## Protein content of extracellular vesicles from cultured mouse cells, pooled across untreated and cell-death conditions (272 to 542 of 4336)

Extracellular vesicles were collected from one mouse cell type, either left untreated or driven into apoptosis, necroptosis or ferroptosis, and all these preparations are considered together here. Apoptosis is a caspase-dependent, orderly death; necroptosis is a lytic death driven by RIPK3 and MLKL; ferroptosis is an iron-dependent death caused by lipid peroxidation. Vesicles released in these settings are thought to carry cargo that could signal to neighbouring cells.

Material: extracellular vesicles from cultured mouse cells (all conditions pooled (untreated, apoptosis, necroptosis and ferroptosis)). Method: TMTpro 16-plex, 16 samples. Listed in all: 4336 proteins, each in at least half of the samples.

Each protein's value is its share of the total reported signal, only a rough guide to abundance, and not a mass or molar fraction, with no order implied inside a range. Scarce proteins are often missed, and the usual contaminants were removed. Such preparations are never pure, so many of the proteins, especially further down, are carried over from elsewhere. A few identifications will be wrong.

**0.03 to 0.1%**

| Gene | Protein |
| --- | --- |
| Aacs | Acetoacetyl-CoA synthetase |
| Abce1 | ATP-binding cassette sub-family E member 1 |
| Abcf2 | ATP-binding cassette sub-family F member 2 |
| Acsl4 | Long-chain-fatty-acid--CoA ligase 4 |
| Adam10 | Disintegrin and metalloproteinase domain-containing protein 10 |
| Afdn | Afadin |
| Ahcy | Adenosylhomocysteinase |
| Ahcyl1 | S-adenosylhomocysteine hydrolase-like protein 1 |
| Aimp1 | Aminoacyl tRNA synthase complex-interacting multifunctional protein 1 |
| Akr1b1 | Aldo-keto reductase family 1 member B1 |
| Alcam | CD166 antigen |
| Aldh9a1 | 4-trimethylaminobutyraldehyde dehydrogenase |
| Ano6 | Anoctamin-6 |
| Anxa7 | Annexin A7 |
| Ap3b1 | AP-3 complex subunit beta-1 |
| Arhgdia | Rho GDP-dissociation inhibitor 1 |
| Arhgdib | Rho GDP-dissociation inhibitor 2 |
| Arhgef2 | Rho guanine nucleotide exchange factor 2 |
| Arl8b | ADP-ribosylation factor-like protein 8B |
| Atic | Bifunctional purine biosynthesis protein ATIC |
| Atp6v0a1 | V-type proton ATPase 116 kDa subunit a 1 |
| Atp6v0d1 | V-type proton ATPase subunit d 1 |
| Atp6v1a | V-type proton ATPase catalytic subunit A |
| Baiap2 | BAR/IMD domain-containing adapter protein 2 |
| Banf1 | Barrier-to-autointegration factor |
| Bgn | Biglycan |
| Brox | BRO1 domain-containing protein BROX |
| Bzw1 | eIF5-mimic protein 2 |
| Calr | Calreticulin |
| Cand1 | Cullin-associated NEDD8-dissociated protein 1 |
| Canx | Calnexin |
| Capn5 | Calpain-5 |
| Cavin1 | Caveolae-associated protein 1 |
| Cct2 | T-complex protein 1 subunit beta |
| Cct4 | T-complex protein 1 subunit delta |
| Cct6a | T-complex protein 1 subunit zeta |
| Cct7 | T-complex protein 1 subunit eta |
| Cd151 | CD151 antigen |
| Chmp1b1 | Charged multivesicular body protein 1B1 |
| Chmp2b | Charged multivesicular body protein 2b |
| Ckap5 | Cytoskeleton-associated protein 5 |
| Clic1 | Chloride intracellular channel protein 1 |
| Clic4 | Chloride intracellular channel protein 4 |
| Clta | Clathrin light chain A |
| Cndp2 | Cytosolic non-specific dipeptidase |
| Cnot1 | CCR4-NOT transcription complex subunit 1 |
| Col6a1 | Collagen alpha-1(VI) chain |
| Copg1 | Coatomer subunit gamma-1 |
| Cp | Ceruloplasmin |
| Cr1l | Complement component receptor 1-like protein |
| Cse1l | Exportin-2 |
| Ctps1 | CTP synthase 1 |
| Cul4b | Cullin-4B |
| Ddb1 | DNA damage-binding protein 1 |
| Ddx1 | ATP-dependent RNA helicase DDX1 |
| Ddx23 | Probable ATP-dependent RNA helicase DDX23 |
| Ddx46 | Probable ATP-dependent RNA helicase DDX46 |
| Dhx15 | ATP-dependent RNA helicase DHX15 |
| Dhx29 | ATP-dependent RNA helicase DHX29 |
| Dlg1 | Disks large homolog 1 |
| Dnaja2 | DnaJ homolog subfamily A member 2 |
| Dnajb1 | DnaJ homolog subfamily B member 1 |
| Dnajc2 | DnaJ homolog subfamily C member 2 |
| Dnajc7 | DnaJ homolog subfamily C member 7 |
| Dnm1l | Dynamin-1-like protein |
| Dnm2 | Dynamin-2 |
| Dnmt1 | DNA (cytosine-5)-methyltransferase 1 |
| Dpysl2 | Dihydropyrimidinase-related protein 2 |
| Dsp | Desmoplakin |
| Dysf | Dysferlin |
| Eea1 | Early endosome antigen 1 |
| Efnb1 | Ephrin-B1 |
| Eif2s1 | Eukaryotic translation initiation factor 2 subunit 1 |
| Eif2s3x/Eif2s3y | Eukaryotic translation initiation factor 2 subunit 3, X-linked |
| Eif3b | Eukaryotic translation initiation factor 3 subunit B |
| Eif3d | Eukaryotic translation initiation factor 3 subunit D |
| Eif3l | Eukaryotic translation initiation factor 3 subunit L |
| Eif3m | Eukaryotic translation initiation factor 3 subunit M |
| Eif4a3 | Eukaryotic initiation factor 4A-III |
| Eif4g2 | Eukaryotic translation initiation factor 4 gamma 2 |
| Eif5a/Eif5a2 | Eukaryotic translation initiation factor 5A-1 |
| Ephx1 | Epoxide hydrolase 1 |
| Fabp4 | Fatty acid-binding protein, adipocyte |
| Fdps | Farnesyl pyrophosphate synthase |
| Fkbp5 | Peptidyl-prolyl cis-trans isomerase FKBP5 |
| Flii | Protein flightless-1 homolog |
| Flot2 | Flotillin-2 |
| Fxr1 | RNA-binding protein FXR1 |
| G6pdx | Glucose-6-phosphate 1-dehydrogenase X |
| Galnt2 | Polypeptide N-acetylgalactosaminyltransferase 2 |
| Gart | Trifunctional purine biosynthetic protein adenosine-3 |
| Gfpt1 | Glutamine--fructose-6-phosphate aminotransferase [isomerizing] 1 |
| Ggt1 | Glutathione hydrolase 1 proenzyme |
| Gna13 | Guanine nucleotide-binding protein subunit alpha-13 |
| Gnai3 | Guanine nucleotide-binding protein G(i) subunit alpha-3 |
| Gnaq | Guanine nucleotide-binding protein G(q) subunit alpha |
| Golgb1 | Golgin B1 |
| Gsn | Gelsolin |
| Gstm1 | Glutathione S-transferase Mu 1 |
| Gstm2 | Glutathione S-transferase Mu 2 |
| Gsto1 | Glutathione S-transferase omega-1 |
| Gstp1/Gstp2 | Glutathione S-transferase P 1 |
| Hnrnpa0 | Heterogeneous nuclear ribonucleoprotein A0 |
| Hnrnpa2b1 | Heterogeneous nuclear ribonucleoproteins A2/B1 |
| Hnrnpc | Heterogeneous nuclear ribonucleoproteins C1/C2 |
| Hnrnpf | Heterogeneous nuclear ribonucleoprotein F |
| Hnrnph1 | Heterogeneous nuclear ribonucleoprotein H |
| Hras | GTPase HRas |
| Hsp90aa1 | Heat shock protein HSP 90-alpha |
| Hsp90b1 | Endoplasmin |
| Hspa9 | Stress-70 protein, mitochondrial |
| Hsph1 | Heat shock protein 105 kDa |
| Igf1r | Insulin-like growth factor 1 receptor |
| Igsf8 | Immunoglobulin superfamily member 8 |
| Ilf3 | Interleukin enhancer-binding factor 3 |
| Ipo5 | Importin-5 |
| Iqgap3 | IQ motif containing GTPase activating protein 3 |
| Itga6 | Integrin alpha-6 |
| Itga7 | Integrin alpha-7 |
| Kpnb1 | Importin subunit beta-1 |
| Lama5 | Laminin subunit alpha-5 |
| Lamp1 | Lysosome-associated membrane glycoprotein 1 |
| Lamp2 | Lysosome-associated membrane glycoprotein 2 |
| Larp4 | La-related protein 4 |
| Lgals3 | Galectin-3 |
| Lig1 | DNA ligase 1 |
| Lmna | Prelamin-A/C |
| Lnpep | Leucyl-cystinyl aminopeptidase |
| Luc7l2 | Putative RNA-binding protein Luc7-like 2 |
| Luc7l3 | Luc7-like protein 3 |
| Macf1 | Microtubule-actin cross-linking factor 1, isoforms 1/2/3/4 |
| Maged2 | Melanoma-associated antigen D1 |
| Man2a1 | Alpha-mannosidase 2 |
| Map4 | Microtubule-associated protein 4 |
| Mcm3 | DNA replication licensing factor MCM3 |
| Mcm4 | DNA replication licensing factor MCM4 |
| Mcm6 | DNA replication licensing factor MCM6 |
| Mcm7 | DNA replication licensing factor MCM7 |
| Mdh1 | Malate dehydrogenase, cytoplasmic |
| Mlkl | Mixed lineage kinase domain-like protein |
| Mov10 | Putative helicase MOV-10 |
| Mta2 | Metastasis-associated protein MTA2 |
| Myadm | Myeloid-associated differentiation marker |
| Mybbp1a | Myb-binding protein 1A |
| Myo1e | Unconventional myosin-Ie |
| Myo5a | Unconventional myosin-Va |
| Myo9b | Unconventional myosin-IXb |
| Nans | N-acetylneuraminate-9-phosphate synthase |
| Napa | Alpha-soluble NSF attachment protein |
| Ncapd2 | Condensin complex subunit 1 |
| Nckap1 | Nck-associated protein 1 |
| Ncstn | Nicastrin |
| Nedd4l | E3 ubiquitin-protein ligase NEDD4-like |
| Nono | Non-POU domain-containing octamer-binding protein |
| Nop56 | Nucleolar protein 56 |
| Nsf | Vesicle-fusing ATPase |
| Nsun2 | RNA cytosine C(5)-methyltransferase NSUN2 |
| Numa1 | Nuclear mitotic apparatus protein 1 |
| Osmr | Oncostatin-M-specific receptor subunit beta |
| P4hb | Protein disulfide-isomerase |
| Pa2g4 | Proliferation-associated protein 2G4 |
| Pabpc4 | Polyadenylate-binding protein |
| Pacsin2 | Protein kinase C and casein kinase substrate in neurons protein 2 |
| Palm | Paralemmin-1 |
| Pcm1 | Pericentriolar material 1 protein |
| Pds5b | Sister chromatid cohesion protein PDS5 homolog B |
| Pfkl | ATP-dependent 6-phosphofructokinase, liver type |
| Pfn1 | Profilin-1 |
| Pgam1 | Phosphoglycerate mutase 1 |
| Pls3 | Plastin-3 |
| Plxna1 | Plexin-A1 |
| Ppp1ca | Serine/threonine-protein phosphatase PP1-alpha catalytic subunit |
| Ppp2r1a | Serine/threonine-protein phosphatase 2A 65 kDa regulatory subunit A alpha isoform |
| Psap | Prosaposin |
| Psat1 | Phosphoserine aminotransferase |
| Psmc1 | 26S proteasome regulatory subunit 4 |
| Psmc4 | 26S proteasome regulatory subunit 6B |
| Psmc5 | 26S proteasome regulatory subunit 8 |
| Psmc6 | 26S proteasome regulatory subunit 10B |
| Psmd11 | 26S proteasome non-ATPase regulatory subunit 11 |
| Psmd13 | 26S proteasome non-ATPase regulatory subunit 13 |
| Pygb | Glycogen phosphorylase, brain form |
| Qars1 | Glutamine--tRNA ligase |
| Rab10 | Ras-related protein Rab-10 |
| Rab2a | Ras-related protein Rab-2A |
| Rab35 | Ras-related protein Rab-35 |
| Rab6a/Rab6b | Ras-related protein Rab-6A |
| Rab7a | Ras-related protein Rab-7a |
| Rab8a | Ras-related protein Rab-8A |
| Rac1 | Ras-related C3 botulinum toxin substrate 1 |
| Ralb | Ras-related protein Ral-B |
| Ran | GTP-binding nuclear protein Ran |
| Rcc2 | Protein RCC2 |
| Rhoc | Rho-related GTP-binding protein RhoC |
| Rnh1 | Ribonuclease inhibitor |
| Rpl11 | Large ribosomal subunit protein uL5 |
| Rpl27 | Large ribosomal subunit protein eL27 |
| Rpl27a | Large ribosomal subunit protein uL15 |
| Rpl30 | Large ribosomal subunit protein eL30 |
| Rpl31 | Large ribosomal subunit protein eL31 |
| Rpl37a | Large ribosomal subunit protein eL43 |
| Rpl5 | Large ribosomal subunit protein uL18 |
| Rpl9 | Large ribosomal subunit protein uL6 |
| Rplp2 | Large ribosomal subunit protein P2 |
| Rps10 | Small ribosomal subunit protein eS10 |
| Rps15 | Small ribosomal subunit protein uS19 |
| Rps24 | Small ribosomal subunit protein eS24 |
| Rps25 | Small ribosomal subunit protein eS25 |
| Rps26 | Small ribosomal subunit protein eS26 |
| Rps27l | Small ribosomal subunit protein eS27-like |
| Rps5 | Small ribosomal subunit protein uS7 |
| Rps6ka3 | Ribosomal protein S6 kinase alpha-3 |
| Rras | Ras-related protein R-Ras |
| Ruvbl2 | RuvB-like 2 |
| S100a10 | Protein S100-A10 |
| S100a4 | Protein S100-A4 |
| Scarb1 | Scavenger receptor class B member 1 |
| Scarb2 | Lysosome membrane protein 2 |
| Sec23ip | SEC23-interacting protein |
| Serbp1 | SERPINE1 mRNA-binding protein 1 |
| Serpinb6 | Serpin B6 |
| Serpinh1 | Serpin H1 |
| Sf3b3 | Splicing factor 3B subunit 3 |
| Sh3bp4 | SH3 domain-binding protein 4 |
| Sh3kbp1 | SH3 domain-containing kinase-binding protein 1 |
| Slc12a2 | Solute carrier family 12 member 2 |
| Slc12a4 | Solute carrier family 12 member 4 |
| Slc1a4 | Neutral amino acid transporter A |
| Slc1a5 | Neutral amino acid transporter B(0) |
| Slc4a7 | Sodium bicarbonate cotransporter 3 |
| Smchd1 | Structural maintenance of chromosomes flexible hinge domain-containing protein 1 |
| Smpdl3b | Acid sphingomyelinase-like phosphodiesterase 3b |
| Sntb2 | Beta-2-syntrophin |
| Snx9 | Sorting nexin-9 |
| Src | Proto-oncogene tyrosine-protein kinase Src |
| Sri | Sorcin |
| Srp72 | Signal recognition particle subunit SRP72 |
| Srp9 | Signal recognition particle 9 kDa protein |
| Srrt | Serrate RNA effector molecule homolog |
| St13 | Hsc70-interacting protein |
| Steap1 | STEAP1 protein |
| Steap2 | Metalloreductase STEAP2 |
| Steap3 | Metalloreductase STEAP3 |
| Stub1 | E3 ubiquitin-protein ligase CHIP |
| Stxbp1 | Syntaxin-binding protein 1 |
| Stxbp3 | Syntaxin-binding protein 3 |
| Sub1 | Activated RNA polymerase II transcriptional coactivator p15 |
| Supt16h | FACT complex subunit SPT16 |
| Tjp1 | Tight junction protein 1 |
| Tkt | Transketolase |
| Top1 | DNA topoisomerase 1 |
| Top2b | DNA topoisomerase 2-beta |
| Tpm3-rs7 | Tropomyosin 3, related sequence 7 |
| Tsg101 | Tumor susceptibility gene 101 protein |
| Tubb6 | Tubulin beta-6 chain |
| Ubr4 | E3 ubiquitin-protein ligase UBR4 |
| Ugdh | UDP-glucose 6-dehydrogenase |
| Usp9x | Ubiquitin carboxyl-terminal hydrolase 9X |
| Vac14 | Protein VAC14 homolog |
| Vcan | Versican core protein |
| Vcl | Vinculin |
| Vps13c | Intermembrane lipid transfer protein VPS13C |
| Vps35 | Vacuolar protein sorting-associated protein 35 |
| Vps36 | Vacuolar protein-sorting-associated protein 36 |
| Vta1 | Vacuolar protein sorting-associated protein VTA1 homolog |
| Wars1 | Tryptophan--tRNA ligase, cytoplasmic |
| Wdr1 | WD repeat-containing protein 1 |
| Xpo1 | Exportin-1 |
| Xrn2 | 5'-3' exoribonuclease 2 |
| Ybx1 | Y-box-binding protein 1 |
| Ykt6 | Synaptobrevin homolog YKT6 |